Danio rerio 26S proteasome non-ATPase regulatory subunit 5 (psmd5)

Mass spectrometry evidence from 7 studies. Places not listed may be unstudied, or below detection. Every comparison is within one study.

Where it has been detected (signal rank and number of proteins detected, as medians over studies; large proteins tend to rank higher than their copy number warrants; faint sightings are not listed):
testis [#360 of 1100 (1 study)]
PAC2 cells [#960 of 6400 (1 study)]
sperm [#860 of 4700 (1 study)]
embryo [#1500 of 3800 (1 study)]
atrium [#2100 of 5300 (1 study)]
ventricle [#2300 of 5000 (1 study)]
larval trunk [#3000 of 5700 (1 study)]
liver [#3100 of 5200 (1 study)]